# MS3 – 5-methyltetrahydropteroyltriglutamate--homocysteine methyltransferase 3, chloroplastic in Arabidopsis thaliana [Q0WNZ5]

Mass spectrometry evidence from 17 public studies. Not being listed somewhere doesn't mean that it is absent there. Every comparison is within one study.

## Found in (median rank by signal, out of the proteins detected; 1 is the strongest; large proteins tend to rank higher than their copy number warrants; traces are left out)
- shoot [#790 of 4100 (2 studies, 600 to 980)]
- embryo [#870 of 1900 (1 study)]
- root [#1800 of 4700 (4 studies, 390 to 5000)]
- mature pollen [#2000 of 3700 (1 study)]
- seedling [#2700 of 5600 (4 studies, 400 to 3100)]
- cultured cells [#3200 of 5100 (2 studies, 2100 to 4300)]
- whole plant [#4400 of 7700 (2 studies, 2900 to 5900)]
- seed [#4500 of 7800 (1 study)]

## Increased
- 150 mM NaCl for 2 days vs untreated, in Col-0, in seedlings of Arabidopsis thaliana Col-0: 1.8× (n=3)

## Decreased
- Cvi-0 vs Col-0, imbibed seeds, monosomal fraction, in seeds of Arabidopsis thaliana accession Cvi-0 vs seeds of Arabidopsis thaliana accession Col-0: 3.7× (n=3)
- Cvi-0 vs Col-0, imbibed seeds, polysomal fraction, in seeds of Arabidopsis thaliana accession Cvi-0 vs seeds of Arabidopsis thaliana accession Col-0: 2.6× (n=3)
- nitrogen starvation vs control with nitrogen, in Arabidopsis thaliana Col-0 plants: 2.6× (n=4)
- nitrogen starvation vs control with nitrogen, in atg5 knockout, in Arabidopsis thaliana plants: 1.7× (n=4)